# FA 22:0;O

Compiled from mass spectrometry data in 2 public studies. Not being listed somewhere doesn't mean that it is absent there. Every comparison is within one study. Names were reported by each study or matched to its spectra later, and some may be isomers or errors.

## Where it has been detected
whole body (Haemonchus contortus)  1 study
cultured cells (Trypanosoma brucei brucei)  1 study

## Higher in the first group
MMV688279 (0.5 µM, 5 h) vs DMSO, in cultured bloodstream-form Trypanosoma brucei brucei strain 427 cells: 1.7-fold (n=4)
MMV688776 (0.5 µM, 5 h) vs DMSO, in cultured bloodstream-form Trypanosoma brucei brucei strain 427 cells: 3.9-fold (n=3)
MMV688797 (0.5 µM, 5 h) vs DMSO, in cultured bloodstream-form Trypanosoma brucei brucei strain 427 cells: 2.8-fold (n=4)
MMV688958 (0.5 µM, 5 h) vs DMSO, in cultured bloodstream-form Trypanosoma brucei brucei strain 427 cells: 1.7-fold (n=4)